## Uncharacterized WD repeat-containing protein YNL035C (YNL035C), Saccharomyces cerevisiae [P53962]

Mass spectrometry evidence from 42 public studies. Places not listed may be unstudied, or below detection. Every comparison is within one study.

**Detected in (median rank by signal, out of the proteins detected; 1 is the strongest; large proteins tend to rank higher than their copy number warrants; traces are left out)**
cultured cells  #1800 of 3800 (41 studies, middle half 1500 to 2100)

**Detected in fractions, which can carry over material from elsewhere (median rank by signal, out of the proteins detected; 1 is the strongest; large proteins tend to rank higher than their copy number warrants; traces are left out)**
cultured cells, 78,000 g pellet  #650 of 2800 (1 study)

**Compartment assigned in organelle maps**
nucleus  yeast cells

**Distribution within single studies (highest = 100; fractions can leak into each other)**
fractions of cultured cells: 78,000 g pellet 100, cytosol 42, 24,000 g pellet 33, 12,000 g pellet 18, down to 1,000 g pellet 12

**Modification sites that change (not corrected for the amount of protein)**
S351 phosphorylation (P53962): starvation vs exponential growth [Saccharomyces cerevisiae BY4741 cells]: 4.4× higher (n=2)